**Ankle2 Ankyrin repeat and LEM domain-containing protein 2 homolog in Drosophila melanogaster**

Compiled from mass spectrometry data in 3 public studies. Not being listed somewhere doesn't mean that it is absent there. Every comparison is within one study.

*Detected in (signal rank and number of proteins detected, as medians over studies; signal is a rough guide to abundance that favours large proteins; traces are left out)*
S2R+ cells | #1200 of 4200 (1 study)
prepupa | #3100 of 6900 (1 study)

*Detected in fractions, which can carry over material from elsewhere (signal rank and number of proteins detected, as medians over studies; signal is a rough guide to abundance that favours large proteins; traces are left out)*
S2 cells, lipid droplets | #940 of 4100 (1 study)